== Tryptophan-pathway and microbial metabolites in serum of gallstone patients with Liver Qi Stagnation syndrome ==

Fasting serum came from adults with gallstones whom clinicians had classified under the traditional Chinese medicine pattern 'Liver Qi Stagnation'. It was analysed with a targeted LC-MS/MS panel calibrated with standards. The panel covers tryptophan and its kynurenine and serotonin pathway products, gut-microbe-derived indoles and phenyllactic acids, sphingoid bases, polyamines and a few organic acids.

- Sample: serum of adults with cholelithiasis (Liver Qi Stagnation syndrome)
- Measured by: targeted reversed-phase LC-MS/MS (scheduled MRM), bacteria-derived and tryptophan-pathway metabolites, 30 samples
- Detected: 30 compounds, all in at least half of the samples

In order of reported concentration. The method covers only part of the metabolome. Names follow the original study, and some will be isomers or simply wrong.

1. Tryptophan
2. Ascorbic acid
3. Indoxyl sulfate
4. Biliverdin
5. Kynurenine
6. Succinic acid
7. S1P
8. 4-Hydroxyphenyllactic acid
9. Sphinganine 1-phosphate
10. Indole-3-acetic acid
11. Serotonin
12. Glutaric acid
13. 3-Hydroxykynurenine
14. Palmitamide
15. Benzoic acid
16. Phenyllactic acid
17. 3-Hydroxyanthranilic acid
18. Sphinganine
19. 5-Methoxyindoleacetic acid
20. Spermidine
21. N8-Acetylspermidine
22. Sphingosine
23. Salicylic acid
24. Methyl indole-3-acetate
25. Xanthurenic acid
26. Kynurenic acid
27. N-Formylkynurenine
28. Palmitoylethanolamide
29. Oleoylethanolamide
30. Phenylethylamine

Tryptophan is the most abundant compound in this panel, followed by ascorbic acid and the microbial co-metabolite indoxyl sulfate. Biliverdin, a heme breakdown product, ranks fairly high. Only about thirty preselected compounds were measured, so rankings apply within this panel alone.